Vopp1, WW domain binding protein VOPP1 in Mus musculus

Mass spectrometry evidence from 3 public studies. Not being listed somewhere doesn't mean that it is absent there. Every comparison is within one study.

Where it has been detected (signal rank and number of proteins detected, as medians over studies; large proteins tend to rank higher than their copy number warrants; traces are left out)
  mast cells [#3900 of 6600 (1 study)]
  cerebral cortex [#5600 of 8600 (1 study)]
  primary neurons [#6000 of 9200 (1 study)]

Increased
  cultured primary mouse mast cells; IL-4 and IL-33 vs untreated: 2× (n=4)
  cultured primary mouse mast cells; IgE, IL-4 and IL-33 vs untreated: 1.8× (n=4)